# Wnt3a (Protein Wnt-3a), Mus musculus

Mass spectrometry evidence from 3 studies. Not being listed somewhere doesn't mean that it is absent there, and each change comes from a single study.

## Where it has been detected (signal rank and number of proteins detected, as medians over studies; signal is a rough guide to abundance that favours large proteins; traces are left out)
posterior presomitic mesoderm; no. 4000 of 7400 (1 study)
anterior presomitic mesoderm; no. 4700 of 7800 (1 study)
lung; no. 4600 of 7100 (2 studies, 3000 to 6100)

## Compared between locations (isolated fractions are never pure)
Mus musculus; posterior PSM vs anterior PSM: 4.5× higher (n=3)
Mus musculus; somites vs anterior PSM at timepoint 3: 12× lower (n=4)